## PLA2G7 1-alkyl-2-acetylglycerophosphocholine esterase, Equus caballus

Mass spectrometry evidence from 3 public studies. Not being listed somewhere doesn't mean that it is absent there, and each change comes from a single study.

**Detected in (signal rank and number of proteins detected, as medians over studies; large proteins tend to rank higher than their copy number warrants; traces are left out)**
* seminal plasma — #160 of 550 (1 study)
* synovial fluid — #420 of 670 (1 study)

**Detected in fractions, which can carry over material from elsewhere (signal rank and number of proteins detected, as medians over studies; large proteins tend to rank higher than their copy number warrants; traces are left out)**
* blood plasma, depleted of abundant proteins — #99 of 930 (1 study)